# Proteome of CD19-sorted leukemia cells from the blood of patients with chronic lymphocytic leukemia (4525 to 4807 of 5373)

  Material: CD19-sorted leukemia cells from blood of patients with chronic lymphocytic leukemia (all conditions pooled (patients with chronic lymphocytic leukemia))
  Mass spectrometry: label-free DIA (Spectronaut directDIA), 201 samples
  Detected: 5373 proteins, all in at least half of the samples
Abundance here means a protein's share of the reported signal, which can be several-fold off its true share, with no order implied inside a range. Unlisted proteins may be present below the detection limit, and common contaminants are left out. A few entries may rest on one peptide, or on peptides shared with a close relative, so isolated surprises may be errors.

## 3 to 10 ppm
gene	accession	name
ADA	P00813	Adenosine deaminase
ADI1	Q9BV57	Acireductone dioxygenase
AKT2	P31751	RAC-beta serine/threonine-protein kinase
ALG13	Q9NP73	UDP-N-acetylglucosamine transferase subunit ALG13
ALG3	Q92685	Dol-P-Man:Man(5)GlcNAc(2)-PP-Dol alpha-1,3-mannosyltransferase
ALG6	Q9Y672	Dolichyl pyrophosphate Man9GlcNAc2 alpha-1,3-glucosyltransferase
ALOX12	P18054	Polyunsaturated fatty acid lipoxygenase ALOX12
ANAPC2	Q9UJX6	Anaphase-promoting complex subunit 2
AOAH	P28039	Acyloxyacyl hydrolase
APOL2	Q9BQE5	Apolipoprotein L2
ARL3	P36405	ADP-ribosylation factor-like protein 3
ARMC6	Q6NXE6	Armadillo repeat-containing protein 6
ARMH3	Q5T2E6	Armadillo-like helical domain-containing protein 3
ATG2B	Q96BY7	Autophagy-related protein 2 homolog B
ATPAF1	Q5TC12	ATP synthase mitochondrial F1 complex assembly factor 1
AVL9	Q8NBF6	Late secretory pathway protein AVL9 homolog
BBX	Q8WY36	HMG box transcription factor BBX
BICD2	Q8TD16	Protein bicaudal D homolog 2
BNIP2	Q12982	BCL2/adenovirus E1B 19 kDa protein-interacting protein 2
BRAT1	Q6PJG6	Integrator complex assembly factor BRAT1
BRD7	Q9NPI1	Bromodomain-containing protein 7
BRMS1L	Q5PSV4	Breast cancer metastasis-suppressor 1-like protein
BSDC1	Q9NW68	BSD domain-containing protein 1
C16orf86	Q6ZW13	Uncharacterized protein C16orf86
C4A	P0C0L4	Complement C4-A
CA2	P00918	Carbonic anhydrase 2
CA5B	Q9Y2D0	Carbonic anhydrase 5B, mitochondrial
CALCOCO2	Q13137	Calcium-binding and coiled-coil domain-containing protein 2
CBLB	Q13191	E3 ubiquitin-protein ligase CBL-B
CBX8	Q9HC52	Chromobox protein homolog 8
CCDC134	Q9H6E4	Coiled-coil domain-containing protein 134
CCNL2	Q96S94	Cyclin-L2
CCNT1	O60563	Cyclin-T1
CHCHD6	Q9BRQ6	MICOS complex subunit MIC25
CHD1	O14646	Chromodomain-helicase-DNA-binding protein 1
CLASP1	Q7Z460	CLIP-associating protein 1
CLCC1	Q96S66	Chloride channel CLIC-like protein 1
CLEC17A	Q6ZS10	C-type lectin domain family 17, member A
CLN5	O75503	Bis(monoacylglycero)phosphate synthase CLN5
CNNM3	Q8NE01	Metal transporter CNNM3
CNOT6L	Q96LI5	CCR4-NOT transcription complex subunit 6-like
CNTROB	Q8N137	Centrobin
COG1	Q8WTW3	Conserved oligomeric Golgi complex subunit 1
COG5	Q9UP83	Conserved oligomeric Golgi complex subunit 5
COMMD1	Q8N668	COMM domain-containing protein 1
COMMD8	Q9NX08	COMM domain-containing protein 8
COX19	Q49B96	Cytochrome c oxidase assembly protein COX19
CROCC	Q5TZA2	Rootletin
CROT	Q9UKG9	Peroxisomal carnitine O-octanoyltransferase
CRTC3	Q6UUV7	CREB-regulated transcription coactivator 3
CTDNEP1	O95476	CTD nuclear envelope phosphatase 1
CTDSP1	Q9GZU7	Carboxy-terminal domain RNA polymerase II polypeptide A small phosphatase 1
CTTN	Q14247	Src substrate cortactin
CUX1	CUX1	cut like homeobox 1
CXorf38	Q8TB03	Uncharacterized protein CXorf38
CYB5R2	Q6BCY4	NADH-cytochrome b5 reductase 2
CYLD	Q9NQC7	Ubiquitin carboxyl-terminal hydrolase CYLD
DAGLB	Q8NCG7	Diacylglycerol lipase-beta
DCAF13	Q9NV06	DDB1- and CUL4-associated factor 13
DDA1	Q9BW61	DET1- and DDB1-associated protein 1
DDHD2	O94830	Triacylglycerol hydrolase DDHD2
DDX20	Q9UHI6	Probable ATP-dependent RNA helicase DDX20
DDX3Y	O15523	ATP-dependent RNA helicase DDX3Y
DENND11	A4D1U4	DENN domain-containing protein 11
DENND4C	Q5VZ89	DENN domain-containing protein 4C
DHFR	P00374	Dihydrofolate reductase
DHX29	Q7Z478	ATP-dependent RNA helicase DHX29
DNAAF5	Q86Y56	Dynein axonemal assembly factor 5
DNAJC30	Q96LL9	DnaJ homolog subfamily C member 30, mitochondrial
DOP1B	Q9Y3R5	Protein DOP1B
DPH2	Q9BQC3	2-(3-amino-3-carboxypropyl)histidine synthase subunit 2
DPM3	Q9P2X0	Dolichol-phosphate mannosyltransferase subunit 3
DPY19L3	Q6ZPD9	Protein C-mannosyl-transferase DPY19L3
DTD2	Q96FN9	D-aminoacyl-tRNA deacylase 2
DUSP22	Q9NRW4	Dual specificity protein phosphatase 22
EAPP	Q56P03	E2F-associated phosphoprotein
EARS2	Q5JPH6	Nondiscriminating glutamyl-tRNA synthetase EARS2, mitochondrial
EHHADH	Q08426	Peroxisomal bifunctional enzyme
EIF1AD	Q8N9N8	Probable RNA-binding protein EIF1AD
EIF2B5	Q13144	Translation initiation factor eIF2B subunit epsilon
ELL	P55199	RNA polymerase II elongation factor ELL
ELP6	Q0PNE2	Elongator complex protein 6
ERGIC2	Q96RQ1	Endoplasmic reticulum-Golgi intermediate compartment protein 2
ERI1	Q8IV48	3'-5' exoribonuclease 1
ERLEC1	Q96DZ1	Endoplasmic reticulum lectin 1
ESF1	Q9H501	ESF1 homolog
FAM91A1	Q658Y4	Protein FAM91A1
FAM98C	Q17RN3	Protein FAM98C
FASTKD5	Q7L8L6	FAST kinase domain-containing protein 5, mitochondrial
FBH1	Q8NFZ0	F-box DNA helicase 1
FBXO28	Q9NVF7	F-box only protein 28
FCRL2	Q96LA5	Fc receptor-like protein 2
FDFT1	P37268	Squalene synthase
FGFR1OP	FGFR1OP	FGFR1 oncogene partner
FKBP11	Q9NYL4	Peptidyl-prolyl cis-trans isomerase FKBP11
FN1	P02751	Fibronectin
FYCO1	Q9BQS8	FYVE and coiled-coil domain-containing protein 1
GALE	Q14376	UDP-glucose 4-epimerase
GBP1	P32455	Guanylate-binding protein 1
GBP4	Q96PP9	Guanylate-binding protein 4
GEMIN2	O14893	Gem-associated protein 2
GEMIN4	P57678	Gem-associated protein 4
GGACT	Q9BVM4	Gamma-glutamylaminecyclotransferase
GLMN	Q92990	Glomulin
GMEB2	Q9UKD1	Glucocorticoid modulatory element-binding protein 2
GMPR2	Q9P2T1	GMP reductase 2
GNE	Q9Y223	Bifunctional UDP-N-acetylglucosamine 2-epimerase/N-acetylmannosamine kinase
GOLGA7	Q7Z5G4	Golgin subfamily A member 7
GOLPH3L	Q9H4A5	Golgi phosphoprotein 3-like
GSDME	O60443	Gasdermin-E
GTPBP10	A4D1E9	GTP-binding protein 10
HACL1	Q9UJ83	2-hydroxyacyl-CoA lyase 1
HAX1	O00165	HCLS1-associated protein X-1
HCK	P08631	Tyrosine-protein kinase HCK
HECTD1	Q9ULT8	E3 ubiquitin-protein ligase HECTD1
HECTD4	Q9Y4D8	Probable E3 ubiquitin-protein ligase HECTD4
HMCES	Q96FZ2	Abasic site processing protein HMCES
HS2ST1	Q7LGA3	Heparan sulfate 2-O-sulfotransferase 1
HSPB11	HSPB11	heat shock protein family B (small) member 11
HYI	Q5T013	Putative hydroxypyruvate isomerase
ID3	Q02535	DNA-binding protein inhibitor ID-3
IGF2BP3	O00425	Insulin-like growth factor 2 mRNA-binding protein 3
IGKV1-33/IGKV1D-33	P01594	Immunoglobulin kappa variable 1-33
INPPL1	O15357	Phosphatidylinositol 3,4,5-trisphosphate 5-phosphatase 2
IPO11	Q9UI26	Importin-11
IPO8	O15397	Importin-8
ITGB7	P26010	Integrin beta-7
JADE3	Q92613	Protein Jade-3
KAT6A	Q92794	Histone acetyltransferase KAT6A
KDM1B	Q8NB78	Lysine-specific histone demethylase 2
KDM6A	O15550	Lysine-specific demethylase 6A
KIAA2013	Q8IYS2	Uncharacterized protein KIAA2013
KLC4	Q9NSK0	Kinesin light chain 4
KLF12	Q9Y4X4	Krueppel-like factor 12
KPNA2	P52292	Importin subunit alpha-1
L1TD1	Q5T7N2	LINE-1 type transposase domain-containing protein 1
LAX1	Q8IWV1	Lymphocyte transmembrane adapter 1
LILRB1	Q8NHL6	Leukocyte immunoglobulin-like receptor subfamily B member 1
LRRC41	Q15345	Leucine-rich repeat-containing protein 41
LUC7L	Q9NQ29	Putative RNA-binding protein Luc7-like 1
LUM	P51884	Lumican
MAP3K1	Q13233	Mitogen-activated protein kinase kinase kinase 1
MCAT	Q8IVS2	Malonyl-CoA-acyl carrier protein transacylase, mitochondrial
MED12	Q93074	Mediator of RNA polymerase II transcription subunit 12
MED18	Q9BUE0	Mediator of RNA polymerase II transcription subunit 18
METTL26	Q96S19	Methyltransferase-like 26
MGA	Q8IWI9	MAX gene-associated protein
MGAM	O43451	Maltase-glucoamylase
MIF4GD	A9UHW6	MIF4G domain-containing protein
MRPL33	O75394	Large ribosomal subunit protein bL33m
MRPL35	Q9NZE8	Large ribosomal subunit protein bL35m
MRPL52	Q86TS9	Large ribosomal subunit protein mL52
MSL2	Q9HCI7	E3 ubiquitin-protein ligase MSL2
MTFP1	Q9UDX5	Mitochondrial fission process protein 1
MTG2	Q9H4K7	Mitochondrial ribosome-associated GTPase 2
MTHFR	P42898	Methylenetetrahydrofolate reductase (NADPH)
NAA40	Q86UY6	N-alpha-acetyltransferase 40
NBEAL2	Q6ZNJ1	Neurobeachin-like protein 2
NCOA2	Q15596	Nuclear receptor coactivator 2
NCOA7	Q8NI08	Nuclear receptor coactivator 7
NENF	Q9UMX5	Neudesin
NEPRO	Q6NW34	Nucleolus and neural progenitor protein
NKIRAS2	Q9NYR9	NF-kappa-B inhibitor-interacting Ras-like protein 2
NKRF	O15226	NF-kappa-B-repressing factor
NME1	P15531	Nucleoside diphosphate kinase A
NOL8	Q76FK4	Nucleolar protein 8
NPRL3	Q12980	GATOR1 complex protein NPRL3
NRDC	O43847	Nardilysin
NT5DC3	Q86UY8	5'-nucleotidase domain-containing protein 3
ODF2	Q5BJF6	Outer dense fiber protein 2
ODR4	Q5SWX8	Protein odr-4 homolog
OSGEPL1	Q9H4B0	tRNA N6-adenosine threonylcarbamoyltransferase, mitochondrial
OSTC	Q9NRP0	Oligosaccharyltransferase complex subunit OSTC
OTUD6B	Q8N6M0	Deubiquitinase OTUD6B
PAN3	Q58A45	PAN2-PAN3 deadenylation complex subunit PAN3
PARL	Q9H300	Presenilin-associated rhomboid-like protein, mitochondrial
PCGF5	Q86SE9	Polycomb group RING finger protein 5
PDXDC1	Q6P996	Pyridoxal-dependent decarboxylase domain-containing protein 1
PGGHG	Q32M88	Protein-glucosylgalactosylhydroxylysine glucosidase
PHACTR2	O75167	Phosphatase and actin regulator 2
PIAS1	O75925	E3 SUMO-protein ligase PIAS1
PIGT	Q969N2	GPI-anchor transamidase component PIGT
PIP4P2	Q8N4L2	Type 2 phosphatidylinositol 4,5-bisphosphate 4-phosphatase
PLEKHF1	Q96S99	Pleckstrin homology domain-containing family F member 1
PLOD3	O60568	Multifunctional procollagen lysine hydroxylase and glycosyltransferase LH3
PMF1	Q6P1K2	Polyamine-modulated factor 1
POGLUT3	Q7Z4H8	Protein O-glucosyltransferase 3
POLR1B	Q9H9Y6	DNA-directed RNA polymerase I subunit RPA2
POLR3C	Q9BUI4	DNA-directed RNA polymerase III subunit RPC3
POLR3D	P05423	DNA-directed RNA polymerase III subunit RPC4
PPP2R2D	Q66LE6	Serine/threonine-protein phosphatase 2A 55 kDa regulatory subunit B delta isoform
PPP4R1	Q8TF05	Serine/threonine-protein phosphatase 4 regulatory subunit 1
PRKD3	O94806	Serine/threonine-protein kinase D3
PTPRO	Q16827	Receptor-type tyrosine-protein phosphatase O
RAB39B	Q96DA2	Ras-related protein Rab-39B
RABGGTA	Q92696	Geranylgeranyl transferase type-2 subunit alpha
RABGGTB	P53611	Geranylgeranyl transferase type-2 subunit beta
RAD17	O75943	Cell cycle checkpoint protein RAD17
RALGAPB	Q86X10	Ral GTPase-activating protein subunit beta
RBL2	Q08999	Retinoblastoma-like protein 2
RBM45	Q8IUH3	RNA-binding protein 45
RELB	Q01201	Transcription factor RelB
RENBP	P51606	N-acylglucosamine 2-epimerase
REPS1	Q96D71	RalBP1-associated Eps domain-containing protein 1
RFXANK	O14593	DNA-binding protein RFXANK
RHOF	Q9HBH0	Rho-related GTP-binding protein RhoF
RIPK3	Q9Y572	Receptor-interacting serine/threonine-protein kinase 3
RNASEL	Q05823	2-5A-dependent ribonuclease
RNF13	O43567	E3 ubiquitin-protein ligase RNF13
RNF170	Q96K19	E3 ubiquitin-protein ligase RNF170
RPS6KA4	O75676	Ribosomal protein S6 kinase alpha-4
RRAS	P10301	Ras-related protein R-Ras
RUBCNL	Q9H714	Protein associated with UVRAG as autophagy enhancer
RXRA	P19793	Retinoic acid receptor RXR-alpha
SAMD9L	Q8IVG5	Sterile alpha motif domain-containing protein 9-like
SAMSN1	Q9NSI8	SAM domain-containing protein SAMSN-1
SCO2	O43819	Protein SCO2 homolog, mitochondrial
SCRIB	SCRIB	scribble planar cell polarity protein
SCYL2	Q6P3W7	SCY1-like protein 2
SDHAF2	Q9NX18	Succinate dehydrogenase assembly factor 2, mitochondrial
SEC24D	O94855	Protein transport protein Sec24D
SERINC1	Q9NRX5	Serine incorporator 1
SIDT2	Q8NBJ9	SID1 transmembrane family member 2
SIGLEC10	Q96LC7	Sialic acid-binding Ig-like lectin 10
SIN3B	O75182	Paired amphipathic helix protein Sin3b
SIRT2	Q8IXJ6	NAD-dependent protein deacetylase sirtuin-2
SIRT7	Q9NRC8	NAD-dependent protein deacetylase sirtuin-7
SLC25A26	Q70HW3	Mitochondrial S-adenosylmethionine carrier protein
SLC30A5	Q8TAD4	Proton-coupled zinc antiporter SLC30A5
SLC35B2	Q8TB61	Adenosine 3'-phospho 5'-phosphosulfate transporter 1
SLK	Q9H2G2	STE20-like serine/threonine-protein kinase
SLMAP	Q14BN4	Sarcolemmal membrane-associated protein
SNTB2	Q13425	Beta-2-syntrophin
SPATA20	Q8TB22	Spermatogenesis-associated protein 20
SPG11	Q96JI7	Spatacsin
SRFBP1	Q8NEF9	Serum response factor-binding protein 1
SSNA1	O43805	Microtubule nucleation factor SSNA1
ST3GAL6	Q9Y274	Type 2 lactosamine alpha-2,3-sialyltransferase
STIM2	Q9P246	Stromal interaction molecule 2
STX16	O14662	Syntaxin-16
STX17	P56962	Syntaxin-17
TAB1	Q15750	TGF-beta-activated kinase 1 and MAP3K7-binding protein 1
TADA3	O75528	Transcriptional adapter 3
TAF12	Q16514	Transcription initiation factor TFIID subunit 12
TAF13	Q15543	Transcription initiation factor TFIID subunit 13
TAF5L	O75529	TAF5-like RNA polymerase II p300/CBP-associated factor-associated factor 65 kDa subunit 5L
TAF7	Q15545	Transcription initiation factor TFIID subunit 7
TAF8	Q7Z7C8	Transcription initiation factor TFIID subunit 8
TAX1BP3	O14907	Tax1-binding protein 3
TBCE	Q15813	Tubulin-specific chaperone E
TECPR1	Q7Z6L1	Tectonin beta-propeller repeat-containing protein 1
TENT4B	Q8NDF8	Terminal nucleotidyltransferase 4B
TGOLN2	O43493	Trans-Golgi network integral membrane protein 2
TIFA	Q96CG3	TRAF-interacting protein with FHA domain-containing protein A
TLK2	Q86UE8	Serine/threonine-protein kinase tousled-like 2
TMEM201	Q5SNT2	Transmembrane protein 201
TNRC6B	Q9UPQ9	Trinucleotide repeat-containing gene 6B protein
TOR2A	TOR2A	torsin family 2 member A
TRMT1	Q9NXH9	tRNA (guanine(26)-N(2))-dimethyltransferase
TRMT2A	Q8IZ69	tRNA (uracil-5-)-methyltransferase homolog A
TSEN34	Q9BSV6	tRNA-splicing endonuclease subunit Sen34
TUBG1	P23258	Tubulin gamma-1 chain
TXLNA	P40222	Alpha-taxilin
UBE3C	Q15386	Ubiquitin-protein ligase E3C
UBN1	Q9NPG3	Ubinuclein-1
UNK	Q9C0B0	RING finger protein unkempt homolog
USP25	Q9UHP3	Ubiquitin carboxyl-terminal hydrolase 25
UTP11	Q9Y3A2	Probable U3 small nucleolar RNA-associated protein 11
UTP25	Q68CQ4	U3 small nucleolar RNA-associated protein 25 homolog
VNN2	O95498	Pantetheine hydrolase VNN2
VPS13A	Q96RL7	Intermembrane lipid transfer protein VPS13A
VPS33A	Q96AX1	Vacuolar protein sorting-associated protein 33A
VPS37A	Q8NEZ2	Vacuolar protein sorting-associated protein 37A
WDR45	Q9Y484	WD repeat domain phosphoinositide-interacting protein 4
WDR92	WDR92	WD repeat domain 92
WRAP53	Q9BUR4	Telomerase Cajal body protein 1
YTHDC2	Q9H6S0	3'-5' RNA helicase YTHDC2
ZBTB24	O43167	Zinc finger and BTB domain-containing protein 24
ZC3H6	P61129	Zinc finger CCCH domain-containing protein 6
ZC3H7B	Q9UGR2	Zinc finger CCCH domain-containing protein 7B
ZNF362	Q5T0B9	Zinc finger protein 362
ZNF512B	Q96KM6	Zinc finger protein 512B
ZNF687	Q8N1G0	Zinc finger protein 687